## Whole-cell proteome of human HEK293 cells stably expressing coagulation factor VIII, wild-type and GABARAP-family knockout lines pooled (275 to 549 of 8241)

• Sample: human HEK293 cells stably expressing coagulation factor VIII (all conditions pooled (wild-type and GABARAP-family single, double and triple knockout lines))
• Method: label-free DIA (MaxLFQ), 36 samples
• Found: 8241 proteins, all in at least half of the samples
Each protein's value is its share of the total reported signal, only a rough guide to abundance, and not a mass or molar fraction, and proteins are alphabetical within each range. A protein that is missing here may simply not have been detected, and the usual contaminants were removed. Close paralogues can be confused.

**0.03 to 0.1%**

| gene | description |
| --- | --- |
| ACOT7 | Cytosolic acyl coenzyme A thioester hydrolase |
| ACTN4 | Alpha-actinin-4 |
| ACTR2 | Actin-related protein 2 |
| ADH5 | Alcohol dehydrogenase class-3 |
| ADSS2 | Adenylosuccinate synthetase isozyme 2 |
| AHSA1 | Activator of 90 kDa heat shock protein ATPase homolog 1 |
| AIFM1 | Apoptosis-inducing factor 1, mitochondrial |
| AK2 | Adenylate kinase 2, mitochondrial |
| ALDOC | Fructose-bisphosphate aldolase C |
| APEX1 | DNA repair nuclease/redox regulator APEX1 |
| API5 | Apoptosis inhibitor 5 |
| APRT | Adenine phosphoribosyltransferase |
| ARF4 | ADP-ribosylation factor 4 |
| ARHGDIA | Rho GDP-dissociation inhibitor 1 |
| ARPC4 | Actin-related protein 2/3 complex subunit 4 |
| ASNS | Asparagine synthetase [glutamine-hydrolyzing] |
| ATIC | Bifunctional purine biosynthesis protein ATIC |
| ATP1B3 | Sodium/potassium-transporting ATPase subunit beta-3 |
| ATP5F1C | ATP synthase F(1) complex subunit gamma, mitochondrial |
| ATP5F1D | ATP synthase F(1) complex subunit delta, mitochondrial |
| ATP5IF1 | ATPase inhibitor, mitochondrial |
| ATP5PB | ATP synthase peripheral stalk subunit b, mitochondrial |
| ATP5PO | ATP synthase peripheral stalk subunit OSCP, mitochondrial |
| ATP6V1A | V-type proton ATPase catalytic subunit A |
| BANF1 | Barrier-to-autointegration factor |
| BAX | Apoptosis regulator BAX |
| BSG | Basigin |
| CAND1 | Cullin-associated NEDD8-dissociated protein 1 |
| CANX | Calnexin |
| CAPZA1 | F-actin-capping protein subunit alpha-1 |
| CBR1 | Carbonyl reductase [NADPH] 1 |
| CCT6A | T-complex protein 1 subunit zeta |
| CCT7 | T-complex protein 1 subunit eta |
| CDC37 | Hsp90 co-chaperone Cdc37 |
| CDK1 | Cyclin-dependent kinase 1 |
| CDK12 | Cyclin-dependent kinase 12 |
| CKMT1A | Creatine kinase U-type, mitochondrial |
| CLTC | Clathrin heavy chain 1 |
| CMSS1 | Protein CMSS1 |
| COASY | Bifunctional coenzyme A synthase |
| COX5A | Cytochrome c oxidase subunit 5A, mitochondrial |
| COX5B | Cytochrome c oxidase subunit 5B, mitochondrial |
| CSE1L | Exportin-2 |
| CSTB | Cystatin-B |
| DARS1 | Aspartate--tRNA ligase, cytoplasmic |
| DAZAP1 | DAZ-associated protein 1 |
| DBI | Acyl-CoA-binding protein |
| DCTPP1 | dCTP pyrophosphatase 1 |
| DDT | D-dopachrome decarboxylase |
| DDX21 | Nucleolar RNA helicase 2 |
| DDX3X | ATP-dependent RNA helicase DDX3X |
| DEK | Protein DEK |
| DHX15 | ATP-dependent RNA helicase DHX15 |
| DHX9 | ATP-dependent RNA helicase A |
| DLD | Dihydrolipoyl dehydrogenase, mitochondrial |
| DNAJC8 | DnaJ homolog subfamily C member 8 |
| DUT | Deoxyuridine 5'-triphosphate nucleotidohydrolase, mitochondrial |
| DYNC1H1 | Cytoplasmic dynein 1 heavy chain 1 |
| DYNLL1 | Dynein light chain 1, cytoplasmic |
| ECHS1 | Enoyl-CoA hydratase, mitochondrial |
| EFTUD2 | 116 kDa U5 small nuclear ribonucleoprotein component |
| EIF2S3 | Eukaryotic translation initiation factor 2 subunit 3 |
| EIF3B | Eukaryotic translation initiation factor 3 subunit B |
| EIF3C | Eukaryotic translation initiation factor 3 subunit C |
| EIF3I | Eukaryotic translation initiation factor 3 subunit I |
| EIF3L | Eukaryotic translation initiation factor 3 subunit L |
| EIF4A3 | Eukaryotic initiation factor 4A-III |
| EIF4B | Eukaryotic translation initiation factor 4B |
| EIF4EBP1 | Eukaryotic translation initiation factor 4E-binding protein 1 |
| EIF4G1 | Eukaryotic translation initiation factor 4 gamma 1 |
| EIF4H | Eukaryotic translation initiation factor 4H |
| ENSA | Alpha-endosulfine |
| EPRS1 | Bifunctional glutamate/proline--tRNA ligase |
| ERP29 | Endoplasmic reticulum resident protein 29 |
| ESD | S-formylglutathione hydrolase |
| ETFA | Electron transfer flavoprotein subunit alpha, mitochondrial |
| ETFB | Electron transfer flavoprotein subunit beta |
| EWSR1 | RNA-binding protein EWS |
| EZR | Ezrin |
| FABP5 | Fatty acid-binding protein 5 |
| FBL | rRNA 2'-O-methyltransferase fibrillarin |
| FEN1 | Flap endonuclease 1 |
| FH | Fumarate hydratase, mitochondrial |
| FLNB | Filamin-B |
| FUBP1 | Far upstream element-binding protein 1 |
| GANAB | Neutral alpha-glucosidase AB |
| GART | Trifunctional purine biosynthetic protein adenosine-3 |
| GDI2 | Rab GDP dissociation inhibitor beta |
| GMPS | GMP synthase [glutamine-hydrolyzing] |
| GNB1 | Guanine nucleotide-binding protein G(I)/G(S)/G(T) subunit beta-1 |
| GOT2 | Aspartate aminotransferase, mitochondrial |
| GSTO1 | Glutathione S-transferase omega-1 |
| GUK1 | Guanylate kinase |
| H1-10 | Histone H1.10 |
| H2AC21 | Histone H2A type 2-B |
| H4C1 | Histone H4 |
| HADHB | Trifunctional enzyme subunit beta, mitochondrial |
| HDAC2 | Histone deacetylase 2 |
| HDGF | Hepatoma-derived growth factor |
| HINT1 | Adenosine 5'-monophosphoramidase HINT1 |
| HM13 | Signal peptide peptidase |
| HMGB3 | High mobility group protein B3 |
| HNRNPAB | Heterogeneous nuclear ribonucleoprotein A/B |
| HNRNPR | Heterogeneous nuclear ribonucleoprotein R |
| HSD17B10 | 3-hydroxyacyl-CoA dehydrogenase type-2 |
| HSD17B4 | Peroxisomal multifunctional enzyme type 2 |
| HSPA4 | Heat shock 70 kDa protein 4 |
| IARS1 | Isoleucine--tRNA ligase, cytoplasmic |
| IGF2BP1 | Insulin-like growth factor 2 mRNA-binding protein 1 |
| IMMT | MICOS complex subunit MIC60 |
| IMPDH2 | Inosine-5'-monophosphate dehydrogenase 2 |
| IPO5 | Importin-5 |
| IPO9 | Importin-9 |
| ISYNA1 | Inositol-3-phosphate synthase 1 |
| KHDRBS1 | KH domain-containing, RNA-binding, signal transduction-associated protein 1 |
| LAMP1 | Lysosome-associated membrane glycoprotein 1 |
| LETM1 | Mitochondrial proton/calcium exchanger protein |
| LRRC59 | Leucine-rich repeat-containing protein 59 |
| MACF1 | Microtubule-actin cross-linking factor 1, isoforms 1/2/3/4/5 |
| MAGOH | Protein mago nashi homolog |
| MAP1B | Microtubule-associated protein 1B |
| MAP4 | Microtubule-associated protein 4 |
| MAPRE1 | Microtubule-associated protein RP/EB family member 1 |
| MARS1 | Methionine--tRNA ligase, cytoplasmic |
| MAT2A | S-adenosylmethionine synthase isoform type-2 |
| MCM2 | DNA replication licensing factor MCM2 |
| MCM3 | DNA replication licensing factor MCM3 |
| MCM5 | DNA replication licensing factor MCM5 |
| MSN | Moesin |
| MT-CO2 | Cytochrome c oxidase subunit 2 |
| MTHFD1 | C-1-tetrahydrofolate synthase, cytoplasmic |
| MYL12B/MYL12A | Myosin regulatory light chain 12B |
| MYL6 | Myosin light polypeptide 6 |
| NARS1 | Asparagine--tRNA ligase, cytoplasmic |
| NDUFA4 | Cytochrome c oxidase subunit NDUFA4 |
| NDUFAF2 | NADH dehydrogenase [ubiquinone] 1 alpha subcomplex assembly factor 2 |
| NDUFS3 | NADH dehydrogenase [ubiquinone] iron-sulfur protein 3, mitochondrial |
| NEDD8 | Ubiquitin-like protein NEDD8 |
| NME1 | Nucleoside diphosphate kinase A |
| NUDC | Nuclear migration protein nudC |
| NUDT21 | Cleavage and polyadenylation specificity factor subunit 5 |
| NUMA1 | Nuclear mitotic apparatus protein 1 |
| NUSAP1 | Nucleolar and spindle-associated protein 1 |
| OAT | Ornithine aminotransferase, mitochondrial |
| OTUB1 | Ubiquitin thioesterase OTUB1 |
| P4HB | Protein disulfide-isomerase |
| PCMT1 | Protein-L-isoaspartate(D-aspartate) O-methyltransferase |
| PDHA1 | Pyruvate dehydrogenase E1 component subunit alpha, somatic form, mitochondrial |
| PDHB | Pyruvate dehydrogenase E1 component subunit beta, mitochondrial |
| PDIA4 | Protein disulfide-isomerase A4 |
| PDLIM1 | PDZ and LIM domain protein 1 |
| PGD | 6-phosphogluconate dehydrogenase, decarboxylating |
| PPP2CA | Serine/threonine-protein phosphatase 2A catalytic subunit alpha isoform |
| PPP2R1A | Serine/threonine-protein phosphatase 2A 65 kDa regulatory subunit A alpha isoform |
| PRDX4 | Peroxiredoxin-4 |
| PRKRA | Interferon-inducible double-stranded RNA-dependent protein kinase activator A |
| PRPF38B | Pre-mRNA-splicing factor 38B |
| PRPS2 | Ribose-phosphate pyrophosphokinase 2 |
| PSAT1 | Phosphoserine aminotransferase |
| PSMA1 | Proteasome subunit alpha type-1 |
| PSMA3 | Proteasome subunit alpha type-3 |
| PSMA4 | Proteasome subunit alpha type-4 |
| PSMA5 | Proteasome subunit alpha type-5 |
| PSMA6 | Proteasome subunit alpha type-6 |
| PSMB1 | Proteasome subunit beta type-1 |
| PSMB4 | Proteasome subunit beta type-4 |
| PSMB5 | Proteasome subunit beta type-5 |
| PSMB6 | Proteasome subunit beta type-6 |
| PSMB7 | Proteasome subunit beta type-7 |
| PSMC1 | 26S proteasome regulatory subunit 4 |
| PSMC6 | 26S proteasome regulatory subunit 10B |
| PTBP1 | Polypyrimidine tract-binding protein 1 |
| PTMS | Parathymosin |
| RAB11B | Ras-related protein Rab-11B |
| RAB14 | Ras-related protein Rab-14 |
| RAB5C | Ras-related protein Rab-5C |
| RAB7A | Ras-related protein Rab-7a |
| RAD23B | UV excision repair protein RAD23 homolog B |
| RBFOX2 | RNA binding protein fox-1 homolog 2 |
| RBM39 | RNA-binding protein 39 |
| RBM8A | RNA-binding protein 8A |
| RBMX | RNA-binding motif protein, X chromosome |
| RCC2 | Protein RCC2 |
| RNPS1 | RNA-binding protein with serine-rich domain 1 |
| RPL30 | Large ribosomal subunit protein eL30 |
| RPL36A | Large ribosomal subunit protein eL42 |
| RPL37A | Large ribosomal subunit protein eL43 |
| RPL38 | Large ribosomal subunit protein eL38 |
| RPL9 | Large ribosomal subunit protein uL6 |
| RPN2 | Dolichyl-diphosphooligosaccharide--protein glycosyltransferase subunit 2 |
| RPS15 | Small ribosomal subunit protein uS19 |
| RPS17 | Small ribosomal subunit protein eS17 |
| RPS20 | Small ribosomal subunit protein uS10 |
| S100A11 | Protein S100-A11 |
| SARNP | SAP domain-containing ribonucleoprotein |
| SDHB | Succinate dehydrogenase [ubiquinone] iron-sulfur subunit, mitochondrial |
| SEC22B | Vesicle-trafficking protein SEC22b |
| SF3B2 | Splicing factor 3B subunit 2 |
| SFXN1 | Sideroflexin-1 |
| SKP1 | S-phase kinase-associated protein 1 |
| SLC25A11 | Mitochondrial 2-oxoglutarate/malate carrier protein |
| SLC25A6 | ADP/ATP translocase 3 |
| SLC3A2 | Amino acid transporter heavy chain SLC3A2 |
| SLIRP | SRA stem-loop-interacting RNA-binding protein, mitochondrial |
| SNRPB | Small nuclear ribonucleoprotein-associated proteins B and B' |
| SNRPD1 | Small nuclear ribonucleoprotein Sm D1 |
| SNRPE | Small nuclear ribonucleoprotein E |
| SNRPGP15/SNRPG | Putative small nuclear ribonucleoprotein G-like protein 15 |
| SORD | Sorbitol dehydrogenase |
| SRM | Spermidine synthase |
| SRP9 | Signal recognition particle 9 kDa protein |
| SRRM2 | Serine/arginine repetitive matrix protein 2 |
| SRSF7 | Serine/arginine-rich splicing factor 7 |
| SSBP1 | Single-stranded DNA-binding protein, mitochondrial |
| STMN2 | Stathmin-2 |
| STUB1 | E3 ubiquitin-protein ligase CHIP |
| SURF4 | Surfeit locus protein 4 |
| SYNCRIP | Heterogeneous nuclear ribonucleoprotein Q |
| TIMM13 | Mitochondrial import inner membrane translocase subunit Tim13 |
| TMEM109 | Voltage-gated monoatomic cation channel TMEM109 |
| TPM1 | Tropomyosin alpha-1 chain |
| TRA2B | Transformer-2 protein homolog beta |
| TSR1 | Pre-rRNA-processing protein TSR1 homolog |
| TUBB4A | Tubulin beta-4A chain |
| TUBB6 | Tubulin beta-6 chain |
| UBA2 | SUMO-activating enzyme subunit 2 |
| UBE2D3 | Ubiquitin-conjugating enzyme E2 D3 |
| UBE2I | SUMO-conjugating enzyme UBC9 |
| UBE2M | NEDD8-conjugating enzyme Ubc12 |
| UBE2V1 | Ubiquitin-conjugating enzyme E2 variant 1 |
| UBTF | Nucleolar transcription factor 1 |
| UQCRFS1 | Cytochrome b-c1 complex subunit Rieske, mitochondrial |
| UROD | Uroporphyrinogen decarboxylase |
| VAPA | Vesicle-associated membrane protein-associated protein A |
| VAT1 | Synaptic vesicle membrane protein VAT-1 homolog |
| VDAC2 | Non-selective voltage-gated ion channel VDAC2 |
| WDR77 | Methylosome protein WDR77 |
| YARS1 | Tyrosine--tRNA ligase, cytoplasmic |
| YWHAQ | 14-3-3 protein theta |
| ZNF324 | Zinc finger protein 324A |

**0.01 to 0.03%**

| gene | name |
| --- | --- |
| ALDH18A1 | Delta-1-pyrroline-5-carboxylate synthase |
| ATP5PD | ATP synthase peripheral stalk subunit d, mitochondrial |
| BUB3 | Mitotic checkpoint protein BUB3 |
| CACYBP | Calcyclin-binding protein |
| CAD | Multifunctional protein CAD |
| CDKN2A | Cyclin-dependent kinase inhibitor 2A |
| CYB5R3 | NADH-cytochrome b5 reductase 3 |
| CYCS | Cytochrome c |
| DDX17 | Probable ATP-dependent RNA helicase DDX17 |
| DYNLRB1 | Dynein light chain roadblock-type 1 |
| EIF2S2 | Eukaryotic translation initiation factor 2 subunit 2 |
| ETF1 | Eukaryotic peptide chain release factor subunit 1 |
| FDPS | Farnesyl pyrophosphate synthase |
| FXR1 | RNA-binding protein FXR1 |
| GLRX3 | Glutaredoxin-3 |
| HNRNPA0 | Heterogeneous nuclear ribonucleoprotein A0 |
| LARS1 | Leucine--tRNA ligase, cytoplasmic |
| LMNA | Prelamin-A/C |
| MCM4 | DNA replication licensing factor MCM4 |
| PGRMC1 | Membrane-associated progesterone receptor component 1 |
| PLEC | Plectin |
| PPAT | Amidophosphoribosyltransferase |
| PSMD11 | 26S proteasome non-ATPase regulatory subunit 11 |
| PYCR2 | Pyrroline-5-carboxylate reductase 2 |
| RAB6A | Ras-related protein Rab-6A |
| RBBP4 | Histone-binding protein RBBP4 |
| RPL39/RPL39P5 | Large ribosomal subunit protein eL39 |
| SF1 | Splicing factor 1 |
| SNRNP200 | U5 small nuclear ribonucleoprotein 200 kDa helicase |
| SNRPD2 | Small nuclear ribonucleoprotein Sm D2 |
| SRSF11 | Serine/arginine-rich splicing factor 11 |
| VDAC3 | Non-selective voltage-gated ion channel VDAC3 |
| WDR1 | WD repeat-containing protein 1 |
| ZNF207 | BUB3-interacting and GLEBS motif-containing protein ZNF207 |
| ZNF318 | Zinc finger protein 318 |